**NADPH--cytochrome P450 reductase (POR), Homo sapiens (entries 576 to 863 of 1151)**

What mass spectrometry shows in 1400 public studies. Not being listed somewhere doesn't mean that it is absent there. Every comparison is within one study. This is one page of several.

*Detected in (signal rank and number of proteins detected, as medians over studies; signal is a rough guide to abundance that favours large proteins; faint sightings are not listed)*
endometrium — rank 1300 of 4000 (1 study)
OKF6/TERT1 cells — rank 1400 of 4100 (1 study)
monocyte-derived mature dendritic cells (Homo sapiens with Human alphaherpesvirus 1) — rank 1300 of 3900 (1 study)
MO3.13 cells — rank 870 of 1700 (3 studies, 670 to 1100)
HBEC3-KT cells — rank 1400 of 4600 (1 study)
hTERT RPE-1 cells — rank 1800 of 7100 (3 studies, 1100 to 2700)
myotubes — rank 1100 of 2500 (3 studies, 500 to 2100)
SK-N-SH cells (Homo sapiens with West Nile virus) — rank 1200 of 3200 (1 study)
myoblasts (Homo sapiens with Zika virus) — rank 1200 of 3300 (1 study)
mature monocyte-derived dendritic cells (Homo sapiens with human herpesvirus 1) — rank 1300 of 3800 (1 study)
NCI-H2030 cells — rank 1600 of 5600 (2 studies, 1400 to 1800)
aortic valve — rank 1300 of 3800 (1 study)
ACHN cells — rank 1300 of 3400 (1 study)
LUHMES cells — rank 1500 of 4700 (2 studies, 1400 to 1500)
peripheral blood leukemia cells — rank 1600 of 5600 (3 studies, 1200 to 1600)
pancreatic stroma — rank 970 of 2000 (1 study)
WPMY-1 cells — rank 1200 of 3100 (1 study)
SD-1 cells — rank 1600 of 5700 (1 study)
MV4-11 cells — rank 1700 of 6300 (6 studies, 1000 to 2300)
WaGa cells (Homo sapiens with Merkel cell polyomavirus) — rank 1400 of 4200 (1 study)
cytotrophoblast progenitor cells — rank 1200 of 2900 (1 study)
internal thoracic artery endothelial cells — rank 1200 of 3000 (1 study)
ARPE-19 cells — rank 1800 of 6600 (2 studies, 1400 to 2100)
SK-N-SH cells (Homo sapiens with Japanese encephalitis virus) — rank 1200 of 3200 (1 study)
SK-MEL-28 cells — rank 1800 of 7000 (2 studies, 1800 to 1900)
SK-N-SH cells — rank 1300 of 3300 (1 study)
A1847 cells — rank 1500 of 4400 (1 study)
iPSC-derived myoblasts — rank 1700 of 5700 (1 study)
Caki-1 cells — rank 920 of 1700 (2 studies, 740 to 1100)
pancreatic ductal adenocarcinoma cells — rank 850 of 1400 (1 study)
gingival epithelial cells — rank 760 of 1100 (1 study)
OMM2.5 cells — rank 1300 of 3400 (1 study)
umbilical vein endothelial cells — rank 1700 of 5600 (4 studies, 800 to 2500)
MDA-MB-231-LM2 cells — rank 1700 of 5600 (1 study)
rectal cancer — rank 1400 of 4000 (1 study)
upper respiratory tract swabs (Homo sapiens with Severe acute respiratory syndrome coronavirus 2) — rank 790 of 1200 (1 study)
neuroblastoma cells — rank 1400 of 3800 (1 study)
OCI-AML3 cells — rank 1500 of 4300 (3 studies, 920 to 1500)
NALM-6 cells — rank 2100 of 8100 (1 study)
OCI-AML2 cells — rank 1700 of 5200 (2 studies, 1400 to 1900)
iPSC-derived cardiomyocytes — rank 1600 of 4600 (8 studies, middle half 1400 to 1700)
RCC4 cells — rank 1800 of 6300 (1 study)
BLM cells — rank 2000 of 7700 (1 study)
A375 cells — rank 1800 of 5800 (11 studies, middle half 1600 to 2900)
premotor cortex — rank 1400 of 3700 (1 study)
H9 embryonic stem cells — rank 1600 of 4600 (1 study)
BeWo b30 cells — rank 1500 of 4000 (1 study)
SQ20B cells — rank 1300 of 3200 (1 study)
lung airway cells — rank 900 of 1500 (1 study)
KARPAS-45 cells — rank 1400 of 3400 (1 study)
HK-2 cells (Homo sapiens with Severe acute respiratory syndrome coronavirus 2) — rank 1500 of 4300 (1 study)
AML cells — rank 1900 of 6300 (2 studies, 1800 to 1900)
SW48 cells — rank 1400 of 3400 (1 study)
pancreatic tumor stroma — rank 1000 of 1900 (1 study)
MOLT-4 cells — rank 1800 of 5600 (2 studies, 1600 to 2000)
T-REx-293 cells — rank 2000 of 7100 (2 studies, 1900 to 2000)
KG-1a cells — rank 1800 of 6000 (1 study)
SET-2 cells — rank 1800 of 5900 (1 study)
glioblastoma tumor — rank 1300 of 3100 (1 study)
KMS-34 cells — rank 1600 of 4700 (1 study)
ascending colon — rank 1100 of 2300 (1 study)
CFPAC-1 cells — rank 1100 of 2200 (2 studies, 890 to 1300)
kidney organoids — rank 1500 of 3800 (2 studies, 1100 to 1900)
MEG-01 cells — rank 2100 of 7300 (2 studies, 2000 to 2100)
Jurkat cells — rank 1900 of 6500 (12 studies, middle half 1700 to 2200)
HGEK-16 gingival keratinocytes (Homo sapiens with Aggregatibacter aphrophilus) — rank 1400 of 3300 (1 study)
WI-38 cells — rank 1200 of 2500 (1 study)
neutrophils — rank 1300 of 2900 (5 studies, 310 to 1500)
epidermal keratinocytes — rank 1400 of 3400 (2 studies, 700 to 2100)
HGEK-16 gingival keratinocytes (Homo sapiens with Aggregatibacter actinomycetemcomitans) — rank 1400 of 3300 (1 study)
fibroblastic foci — rank 1300 of 2700 (1 study)
MDA-MB-435 cells — rank 1100 of 2000 (1 study)
heart left ventricle — rank 1800 of 5500 (3 studies, 740 to 2100)
KGN cells — rank 1600 of 4600 (2 studies, 1400 to 1900)
stem cell-derived cardiomyocyte aggregates — rank 1500 of 4000 (1 study)
monocytes — rank 1300 of 2900 (4 studies, 580 to 1500)
ME-1 cells — rank 1900 of 5800 (1 study)
choroid plexus organoids — rank 1900 of 6300 (1 study)
left atrium — rank 1800 of 5300 (1 study)
skull — rank 1600 of 4200 (2 studies, 1200 to 2000)
articular chondrocytes — rank 2100 of 7200 (1 study)
H226 cells — rank 1400 of 3100 (1 study)
HGEK-16 gingival keratinocytes — rank 1400 of 3100 (1 study)
SeAx cells — rank 1500 of 3500 (1 study)
CHP-212 cells — rank 1100 of 1900 (1 study)
NBL-S cells — rank 1600 of 3900 (1 study)
SIG-M5 cells — rank 1900 of 5800 (1 study)
Kasumi-1 cells — rank 1800 of 5200 (2 studies, 1700 to 1900)
NUGC cells — rank 1200 of 2200 (1 study)
cardiac fibroblasts — rank 1400 of 3200 (2 studies, 1400 to 1500)
temporal artery — rank 1600 of 4200 (1 study)
HCA2 fibroblasts — rank 1100 of 2000 (1 study)
brainstem — rank 1600 of 4000 (1 study)
amygdala — rank 1100 of 1700 (1 study)
Hs 766T cells — rank 1300 of 2700 (1 study)
cardiac microtissue — rank 1500 of 3300 (1 study)
PeTa cells — rank 1600 of 3700 (1 study)
paraganglioma — rank 1500 of 3500 (1 study)
frontal cortex — rank 1600 of 3900 (4 studies, 1100 to 2100)
C-28/I2 cells — rank 1600 of 3800 (1 study)
CD4+CCR6+ T cells — rank 1800 of 5000 (1 study)
high-grade glioma — rank 1500 of 3500 (2 studies, 1300 to 1800)
OCI-AML5 cells — rank 2000 of 5900 (1 study)
PLB-985 cells — rank 2000 of 5900 (1 study)
left ventricle — rank 1800 of 5000 (5 studies, 1600 to 2300)
T cells — rank 1800 of 4800 (4 studies, 1500 to 3300)
IMR-32 cells — rank 1500 of 3200 (1 study)
SK-OV-3 cells — rank 1800 of 4800 (3 studies, 1000 to 1900)
RPTEC/TERT1 cells — rank 1700 of 4000 (1 study)
gingival crevicular fluid (Homo sapiens with microbial community) — rank 1300 of 2500 (1 study)
trophectoderm stem cells — rank 1400 of 3000 (1 study)
OVCAR-8 cells — rank 2100 of 6300 (2 studies, 1400 to 2800)
RPE1 cells — rank 1900 of 5100 (2 studies, 930 to 2800)
right atrium — rank 1900 of 5200 (2 studies, 1700 to 2100)
exocrine pancreas — rank 2000 of 5800 (2 studies, 1400 to 2600)
SCC61 cells — rank 1500 of 3300 (1 study)
CD8+ T cells — rank 1400 of 2900 (1 study)
blastocyst — rank 2000 of 5800 (1 study)
cerebellum — rank 1600 of 3700 (5 studies, 1600 to 2700)
olfactory bulb — rank 1500 of 3000 (2 studies, 1300 to 1700)
heart — rank 1700 of 4200 (3 studies, 1500 to 2400)
carotid atherosclerotic plaque — rank 1800 of 4400 (1 study)
lung microvascular endothelial cells — rank 1800 of 4600 (1 study)
carotid artery — rank 1200 of 2200 (1 study)
triple-negative breast cancer cells — rank 1300 of 2300 (1 study)
tonsil — rank 1900 of 5000 (1 study)
LPS141 cells — rank 2200 of 6600 (1 study)
RPMI-8226 cells — rank 2100 of 6200 (2 studies, 1500 to 2800)
HMEC-1 cells — rank 1600 of 3300 (1 study)
NLF cells — rank 1600 of 3600 (1 study)
sputum — rank 1300 of 2200 (2 studies, 1200 to 1400)
low-density neutrophils — rank 1500 of 3200 (1 study)
DAOY cells — rank 2100 of 5900 (2 studies, 1800 to 2400)
HGEK-16 gingival keratinocytes (Homo sapiens with Aggregatibacter aphrophilus with Aggregatibacter actinomycetemcomitans) — rank 1600 of 3300 (1 study)
Expi293F cells — rank 1600 of 3400 (1 study)
hCMEC/D3 cells — rank 2000 of 5500 (2 studies, 2000 to 2100)
JSQ-3 cells — rank 1600 of 3300 (1 study)
chronic lymphocytic leukemia cells — rank 1700 of 3800 (3 studies, 1300 to 2200)
muscle-tendon tissue — rank 1500 of 3000 (1 study)
Huh7 xenograft tumor (Homo sapiens with Mus musculus) — rank 1800 of 4400 (1 study)
HEK293 Flp-In cells — rank 2600 of 8400 (1 study)
alveolar type 2 epithelial cells — rank 1400 of 2600 (1 study)
adipose-derived stem cells — rank 1600 of 3100 (1 study)
coronary artery endothelial cells — rank 1800 of 3900 (2 studies)
lymphoma cell lines — rank 2700 of 9100 (1 study)
SEM cells — rank 2600 of 8100 (1 study)
HaCaT cells (Homo sapiens with Human alphaherpesvirus 1) — rank 2200 of 5800 (1 study)
HaCaT cells — rank 2400 of 7100 (4 studies, 1700 to 3000)
left ventricle myocardium — rank 1500 of 2700 (1 study)
SK-N-BE(2)-C cells — rank 2000 of 4700 (1 study)
skeletal muscle fibers — rank 1500 of 2800 (2 studies, 1300 to 1700)
skin mast cells — rank 1600 of 2900 (1 study)
left atrial appendage — rank 1400 of 2200 (1 study)
bone marrow mesenchymal progenitor cells — rank 1700 of 3500 (1 study)
temporal lobe — rank 1800 of 3800 (1 study)
SK-N-SH cells (Homo sapiens with Severe acute respiratory syndrome coronavirus 2) — rank 2000 of 4600 (1 study)
cortical plate — rank 1500 of 2600 (1 study)
epidermis of skin equivalent — rank 1800 of 3700 (1 study)
MKL-1 cells (Homo sapiens with Merkel cell polyomavirus) — rank 1900 of 3900 (1 study)
dermis — rank 1500 of 2500 (2 studies, 1200 to 1700)
white matter — rank 1800 of 3600 (3 studies, 1500 to 1900)
PL45 cells — rank 1500 of 2500 (1 study)
myocardium — rank 1600 of 2800 (1 study)
PC-3 and PC-3M cells — rank 1500 of 2600 (1 study)
memory T cells — rank 2200 of 5500 (1 study)
Purkinje cells — rank 1800 of 3400 (1 study)
B cells — rank 2100 of 4900 (2 studies, 2000 to 2200)
uterine fluid — rank 1500 of 2400 (1 study)
AML blasts — rank 2300 of 5800 (2 studies, 1400 to 3200)
interventricular septum — rank 2300 of 5400 (1 study)
adipose tissue mast cells — rank 1700 of 3000 (1 study)
SUIT-2 cells — rank 1500 of 2500 (1 study)
occipital cortex — rank 1900 of 3800 (1 study)
meningioma — rank 1400 of 2100 (1 study)
HCT-15 cells — rank 2400 of 5900 (2 studies, 650 to 4100)
CD34+ hematopoietic stem/progenitor cells — rank 2600 of 7000 (1 study)
hippocampus — rank 2000 of 4200 (3 studies, 1400 to 2300)
cardiac organoids — rank 2300 of 5200 (2 studies, 1700 to 2900)
CD8+ T cell clones — rank 1700 of 2800 (1 study)
infrarenal aorta — rank 1500 of 2300 (1 study)
T-ALL cells — rank 2800 of 7500 (1 study)
SK-MEL-147 cells — rank 2900 of 8000 (1 study)
HPDE cells — rank 1600 of 2500 (1 study)
skin-derived mast cells — rank 2100 of 4100 (1 study)
HEL92.1.7 cells — rank 2500 of 5800 (1 study)
parietal cortex — rank 2000 of 3700 (1 study)
HSC-6 cells — rank 1900 of 3200 (1 study)
anterior lens capsule — rank 2400 of 5500 (1 study)
leukemic stem/progenitor cells — rank 2900 of 7800 (1 study)
H1792 cells — rank 1800 of 2900 (1 study)
SUP-T1 cells — rank 1700 of 2700 (2 studies, 1600 to 1900)
A431/CCKBR cells — rank 2000 of 3500 (1 study)
MelJuSo cells — rank 2400 of 5000 (2 studies, 1900 to 2900)
dental pulp stem cells — rank 2200 of 4400 (1 study)
frontal lobe — rank 1900 of 3000 (1 study)
MD55A3 cells — rank 3000 of 7700 (1 study)
HEL cells — rank 2600 of 5500 (1 study)
occipital artery — rank 2200 of 4200 (1 study)
cartilage chondrocytes — rank 1900 of 3100 (1 study)
Burkitt lymphoma tumor — rank 2400 of 4900 (1 study)
mitral valve — rank 1900 of 3000 (1 study)
colon cancer cells — rank 2700 of 6100 (1 study)
right ventricle myocardium — rank 1800 of 2600 (1 study)
intracellular in epithelial cells (Pseudomonas aeruginosa with Homo sapiens) — rank 2300 of 4200 (1 study)
teratoma — rank 2100 of 3400 (1 study)
colon submucosa/wall — rank 2000 of 3000 (1 study)
conventional CD4+ T cells — rank 1900 of 3000 (1 study)
OPM-2 cells — rank 3300 of 8100 (1 study)
regulatory T cells — rank 2000 of 3100 (1 study)
platelets — rank 2200 of 3800 (2 studies, 1800 to 2700)
Patu-T cells — rank 1900 of 2800 (1 study)
femoral artery — rank 2200 of 3600 (1 study)
mobilized peripheral blood CD34+ cells — rank 3400 of 8300 (1 study)
CD3+ T cells — rank 2100 of 3100 (1 study)
medulla oblongata — rank 2000 of 2900 (1 study)
imBMEP-A cells — rank 2200 of 3500 (1 study)
naive T cells — rank 2800 of 5400 (1 study)
HSB-2 cells — rank 2200 of 3300 (1 study)
motor cortex — rank 2100 of 3000 (1 study)
SK-HEP-1 cells — rank 2300 of 3600 (1 study)
soleus muscle — rank 2300 of 3600 (1 study)
aortic smooth muscle cells — rank 2900 of 5300 (1 study)
AC16 cells (Homo sapiens with Severe acute respiratory syndrome coronavirus 2) — rank 2600 of 4400 (1 study)
MUTZ-3 cells — rank 2600 of 4200 (1 study)
blood — rank 2400 of 3400 (1 study)
induced regulatory T cells — rank 2400 of 3500 (1 study)
activated CD4+ T cells — rank 2400 of 3400 (1 study)
mammary xenograft tumor (Homo sapiens with Mus musculus) — rank 3700 of 8100 (1 study)
peripheral blood leukocytes — rank 2700 of 4100 (1 study)
AMO-1 cells — rank 3100 of 5300 (1 study)
CD34+ bone marrow cells — rank 2800 of 4100 (1 study)
mammary epithelial and breast cancer cell lines — rank 3000 of 4300 (1 study)
Flp-In 293 cells — rank 4000 of 7700 (1 study)

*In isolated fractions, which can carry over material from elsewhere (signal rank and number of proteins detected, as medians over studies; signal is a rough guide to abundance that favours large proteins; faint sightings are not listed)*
SK-BR-3 cells, membranes — rank 19 of 2500 (1 study)
HEK293T cells, REEP5-positive ER membrane vesicles — rank 30 of 3700 (1 study)
Caco-2 cells, membranes — rank 32 of 2600 (1 study)
liver, microsomes — rank 39 of 3800 (1 study)
lung adenocarcinoma cell lines, membranes — rank 30 of 2200 (1 study)
SHEP21N cells, membranes — rank 55 of 3200 (1 study)
HEK293T cells, SEC61b-positive ER membrane vesicles — rank 44 of 1700 (1 study)
adipocytes, mitochondria — rank 80 of 2000 (1 study)
HepG2 cells, mitochondria — rank 88 of 1700 (1 study)
P493-6 cells, membranes — rank 120 of 2700 (1 study)
PC-3 cells, membranes — rank 160 of 4600 (1 study)
retina, RIPA buffer extract — rank 160 of 4600 (1 study)
HEK293T cells, microsomes — rank 200 of 6400 (1 study)
NCI-H358 cells in decellularized lung scaffold, extracellular matrix extract (Homo sapiens with Rattus norvegicus) — rank 170 of 3000 (1 study)
rhabdomyosarcoma cells, membranes — rank 210 of 4500 (1 study)
Huh7 cells, cytoplasm — rank 240 of 5700 (1 study)
MCF7 cells, membrane and organelle fraction — rank 140 of 1800 (1 study)
liver, low-speed pellet — rank 200 of 3600 (1 study)
pancreatic cancer cell lines, nucleus — rank 180 of 2800 (1 study)
Ewing sarcoma xenograft tumors, plasma membrane (Homo sapiens with Mus musculus) — rank 140 of 1800 (1 study)
A549 cells, early endosomes (Homo sapiens with Influenza A virus) — rank 290 of 7400 (1 study)
glioblastoma cells, mitochondria-associated membranes — rank 300 of 7500 (1 study)
A549 cells, late endosomes (Homo sapiens with Influenza A virus) — rank 300 of 7200 (1 study)
retinal pigment epithelium, mitochondria-enriched fraction — rank 240 of 4100 (1 study)
K562 cells, mitochondria — rank 230 of 3100 (1 study)
THP-1 macrophages, lipid droplets — rank 170 of 1600 (1 study)
MOLM-13 cells, mitochondria — rank 200 of 2100 (1 study)
SK-N-AS cells, plasma membrane — rank 320 of 4400 (1 study)
NB-EBC1 cells, plasma membrane — rank 350 of 5000 (1 study)
iPSC-derived cortical neurons, insoluble fraction — rank 290 of 3200 (1 study)
fibroblasts, organelles — rank 420 of 6700 (1 study)
fibroblasts, organelles (Homo sapiens with Murine respirovirus) — rank 470 of 6700 (1 study)
pancreatic cancer cell lines, cell surface — rank 350 of 3600 (1 study)
U2OS cells, mitochondria — rank 270 of 2100 (1 study)
NCI-H358 tumoroids, extracellular matrix extract — rank 300 of 2500 (1 study)
Kelly cells, plasma membrane — rank 340 of 3400 (1 study)
MRC-5 cells, membranes — rank 320 of 2800 (1 study)
HCT116 cells, membranes — rank 340 of 3100 (2 studies, 150 to 540)
SUM159PT cells, lipid droplets — rank 160 of 620 (1 study)
fetal cortex cerebroids, insoluble extracellular matrix fraction — rank 320 of 2500 (1 study)
K562 cells, NP-40-soluble fraction — rank 470 of 5400 (1 study)
HCT116 cells, mitochondria — rank 340 of 2700 (1 study)
K562 cells, mitochondria insoluble fraction — rank 340 of 2700 (1 study)
hippocampus, lysis buffer extract — rank 450 of 4300 (1 study)
kidney organoids, cellular fraction — rank 450 of 4100 (1 study)
HEK293 cells, mitochondria — rank 420 of 3400 (5 studies, 150 to 970)
HEK293T cells, extracellular vesicles — rank 480 of 4200 (1 study)
MIA PaCa-2 cells, membranes — rank 360 of 2300 (1 study)
induced pluripotent stem cells, mitochondria-enriched membranes — rank 440 of 3300 (1 study)
IMR-5 cells, plasma membrane — rank 510 of 4500 (1 study)
MCF7 cells, nucleus — rank 240 of 980 (1 study)
metastatic melanoma tissue, extracellular vesicles — rank 610 of 6000 (1 study)
fibroblasts, nucleus (Homo sapiens with Murine respirovirus) — rank 640 of 6600 (1 study)
fibroblasts, nucleus — rank 640 of 6600 (1 study)
HCT116 cells, nucleus — rank 500 of 4100 (2 studies, 280 to 730)